# Proteins co-purifying with HA-tagged Panoramix from Drosophila melanogaster, compared with an untagged control

HA-tagged Panoramix (Panx) was immunopurified with an anti-HA antibody from Drosophila material, and the captured proteins were compared with an anti-HA purification from untagged wild-type material. Panx is a germline and gonadal somatic factor in the piRNA pathway. Together with Nxf2, Nxt1 and the dynein light chain Cut up (Ctp), it forms a complex that Piwi uses to silence transposons at the level of transcription.

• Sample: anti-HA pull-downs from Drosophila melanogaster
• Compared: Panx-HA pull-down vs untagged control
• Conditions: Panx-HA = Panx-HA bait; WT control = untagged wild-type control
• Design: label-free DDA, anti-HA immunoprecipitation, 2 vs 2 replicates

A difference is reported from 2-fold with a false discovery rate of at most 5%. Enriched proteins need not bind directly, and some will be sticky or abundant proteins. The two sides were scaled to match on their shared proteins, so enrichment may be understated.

Of 194 proteins tested, 11 were enriched.

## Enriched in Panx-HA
Panx (Protein panoramix) [Q9W2H9]: 130x, 2/2 agree, q=7e-05; Nxt1 (NTF2-related export protein) [Q9V3H8]: 120x, 2/2 agree, q=0.0002; nxf2 (Nuclear RNA export factor 2) [Q9VV73]: 110x, 2/2 agree, q=0.001; ctp (Dynein light chain 1, cytoplasmic) [Q24117]: 81x, 2/2 agree, q=0.01; smt3 (small ubiquitin-related modifier) [O97102]: 38x, 2/2 agree, q=0.001; CG30183 (Uncharacterized protein, isoform A) [Q9W1L2]: 7.3x, 2/2 agree, q=0.05; CG9776 (Zinc finger matrin-type protein CG9776) [Q9V468]: 7.3x, 2/2 agree, q=0.03; RAF2 (LD37257p) [Q9VV52]: 7.2x, 2/2 agree, q=0.002; Mgtor (Nucleoprotein TPR) [A1Z8P9]: 3.6x, 2/2 agree, q=0.006; RpL34b (Large ribosomal subunit protein eL34) [Q9VHE5]: 3x, 2/2 agree, q=0.03; RpL7A (Large ribosomal subunit protein eL8) [P46223]: 2.9x, 2/2 agree, q=0.04.

The most enriched partners besides Panx are Nxt1, Nxf2 and Ctp, the known members of the Panx-containing silencing complex. SUMO (smt3) also co-purifies, which fits reports that SUMOylation supports Panx-mediated chromatin silencing. Some ribosomal proteins are enriched only modestly and are likely nonspecific background.